# SMARCA4 knockdown versus control in human HDMB03 medulloblastoma cells

SMARCA4 (BRG1) is the ATPase subunit of the SWI/SNF chromatin-remodelling complex and is frequently mutated in medulloblastoma. Its expression was knocked down in HDMB03, a Group 3 medulloblastoma cell line, and whole-cell proteomes of the knockdown cells were compared with those of control cells by data-independent acquisition mass spectrometry.

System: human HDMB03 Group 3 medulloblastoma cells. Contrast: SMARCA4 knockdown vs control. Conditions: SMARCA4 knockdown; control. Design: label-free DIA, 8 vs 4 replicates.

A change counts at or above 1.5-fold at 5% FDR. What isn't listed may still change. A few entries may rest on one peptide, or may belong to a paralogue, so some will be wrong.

Of 5042 proteins tested, 23 were higher and 16 lower in “SMARCA4 knockdown” than in “control”.

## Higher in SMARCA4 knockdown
* CRABP2 Cellular retinoic acid-binding protein 2	20×, 8/8 agree, q=1e-05
* TAGLN2 Transgelin-2	5.6×, 8/8 agree, q=2e-05
* GLDC Glycine dehydrogenase (decarboxylating), mitochondrial	5.6×, 8/8 agree, q=0.02
* FABP5 Fatty acid-binding protein 5	5.5×, 8/8 agree, q=0.0001
* S100A16 Protein S100-A16	4×, 8/8 agree, q=0.02
* EEF1A2 Elongation factor 1-alpha 2	2.5×, 8/8 agree, q=0.01
* CXorf38 Uncharacterized protein CXorf38	2.4×, 8/8 agree, q=0.04
* KLHL9/KLHL13 Kelch-like protein 9	2.2×, 8/8 agree, q=0.04
* CA4 Carbonic anhydrase 4	2.1×, 8/8 agree, q=0.002
* LPCAT2 Lysophosphatidylcholine acyltransferase 2	2.1×, 8/8 agree, q=0.02
* OSTF1 Osteoclast-stimulating factor 1	2.1×, 8/8 agree, q=0.03
* CYP27A1 Sterol 26-hydroxylase, mitochondrial	2×, 8/8 agree, q=0.01
* MPI Mannose-6-phosphate isomerase	2×, 8/8 agree, q=0.01
* H1-5 Histone H1.5	1.9×, 8/8 agree, q=0.01
* ATP2B4 Plasma membrane calcium-transporting ATPase 4	1.9×, 8/8 agree, q=0.03
* HPCA Neuron-specific calcium-binding protein hippocalcin	1.6×, 8/8 agree, q=0.01
* ENDOG Endonuclease G, mitochondrial	1.6×, 8/8 agree, q=0.02
* ZC3HAV1 Zinc finger CCCH-type antiviral protein 1	1.6×, 8/8 agree, q=0.002
* CYTH1 Cytohesin-1	1.5×, 8/8 agree, q=0.03
* CSRP2 Cysteine and glycine-rich protein 2	1.5×, 8/8 agree, q=0.01
* NES Nestin	1.5×, 8/8 agree, q=0.05
* ANXA2 Annexin A2	1.5×, 8/8 agree, q=0.02

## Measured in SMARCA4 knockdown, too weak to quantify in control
* IGF2BP1 Insulin-like growth factor 2 mRNA-binding protein 1	8/8 replicates

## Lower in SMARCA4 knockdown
* RAB31 Ras-related protein Rab-31	3.1×, 8/8 agree, q=0.002
* SMARCA4 SWI/SNF-related matrix-associated actin-dependent regulator of chromatin subfamily A member 4	2.3×, 8/8 agree, q=0.001
* GPX1 Glutathione peroxidase 1	2.2×, 8/8 agree, q=0.002
* CPVL Probable serine carboxypeptidase CPVL	2×, 8/8 agree, q=0.007
* MTCH1 Mitochondrial carrier homolog 1	1.8×, 8/8 agree, q=0.01
* NRCAM Neuronal cell adhesion molecule	1.7×, 8/8 agree, q=0.01
* AKAP12 A-kinase anchor protein 12	1.7×, 8/8 agree, q=0.0002
* ACADSB Short/branched chain specific acyl-CoA dehydrogenase, mitochondrial	1.6×, 8/8 agree, q=0.01
* NUDT3 Diphosphoinositol polyphosphate phosphohydrolase 1	1.6×, 8/8 agree, q=0.04
* AHNAK Neuroblast differentiation-associated protein AHNAK	1.6×, 8/8 agree, q=0.03
* STEAP3 Metalloreductase STEAP3	1.6×, 8/8 agree, q=0.03
* CUEDC2 CUE domain-containing protein 2	1.6×, 8/8 agree, q=0.02
* SELENOO Protein adenylyltransferase SelO, mitochondrial	1.6×, 8/8 agree, q=0.03
* PGM5 Phosphoglucomutase-like protein 5	1.5×, 8/8 agree, q=0.04
* SFXN3 Sideroflexin-3	1.5×, 8/8 agree, q=0.03
* VAT1L Synaptic vesicle membrane protein VAT-1 homolog-like	1.5×, 8/8 agree, q=0.03

SMARCA4 itself falls only about two-fold, so this reflects partial loss rather than complete knockout. The largest increases are in the retinoid-binding protein CRABP2, transgelin-2 (TAGLN2), the glycine cleavage enzyme GLDC and the fatty-acid-binding protein FABP5. Glutathione peroxidase 1 is among the decreases.